**Pseudomonas aeruginosa sppA (Putative peptidase)**

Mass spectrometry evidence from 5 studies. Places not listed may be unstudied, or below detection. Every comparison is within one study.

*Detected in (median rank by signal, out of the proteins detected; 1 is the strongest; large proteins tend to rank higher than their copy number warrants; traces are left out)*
• pellicle biofilm  rank 440 of 1800 (1 study)
• cultured cells  rank 1200 of 2700 (5 studies, 680 to 2000)

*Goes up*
• nutrient-replete growth vs 48 h nitrogen starvation — Pseudomonas aeruginosa UCBPP-PA14 cells in MOPS minimal medium — 1.6× (n=4)